# SORBS2, Sorbin and SH3 domain containing 2 in Bos taurus

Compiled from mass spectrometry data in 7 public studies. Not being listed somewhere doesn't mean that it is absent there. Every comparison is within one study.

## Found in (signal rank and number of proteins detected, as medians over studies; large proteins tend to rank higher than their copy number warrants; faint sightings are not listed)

- arcuate nucleus	#710 of 4300 (1 study)
- endometrial epithelial cells	#830 of 1700 (1 study)
- submandibular gland	#1600 of 3100 (1 study)
- MDBK cells	#1700 of 3100 (1 study)
- cumulus cells	#1400 of 2100 (1 study)
- MDBK cells (Bos taurus with Caprine alphaherpesvirus 1)	#1700 of 3100 (1 study)
- anterior pituitary	#2400 of 3800 (1 study)

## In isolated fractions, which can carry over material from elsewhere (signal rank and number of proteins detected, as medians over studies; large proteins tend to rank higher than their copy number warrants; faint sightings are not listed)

- ovarian medulla, decellularized extracellular matrix	#420 of 2200 (1 study)
- endometrium, decellularized extracellular matrix	#570 of 1900 (1 study)

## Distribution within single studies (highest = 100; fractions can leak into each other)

- ovarian medulla decellularized extracellular matrix 100, endometrium decellularized extracellular matrix 71, ovarian cortex decellularized extracellular matrix 43, oviduct decellularized extracellular matrix 36

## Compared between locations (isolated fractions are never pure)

- endometrium vs oviduct, in Bos taurus decellularized extracellular matrix: 1.7× higher (n=10)
- ovarian cortex vs ovarian medulla, in Bos taurus decellularized extracellular matrix: 2.3× lower (n=10)